== H6PD – GDH/6PGL endoplasmic bifunctional protein, Oryctolagus cuniculus ==

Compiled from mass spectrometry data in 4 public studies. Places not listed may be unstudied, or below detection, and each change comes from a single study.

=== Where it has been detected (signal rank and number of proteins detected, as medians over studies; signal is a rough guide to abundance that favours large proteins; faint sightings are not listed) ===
- liver (Oryctolagus cuniculus with Rabbit haemorrhagic disease virus); #420 of 1200 (1 study)
- liver; #370 of 800 (3 studies, 360 to 380)
- heart left ventricle; #3000 of 4300 (1 study)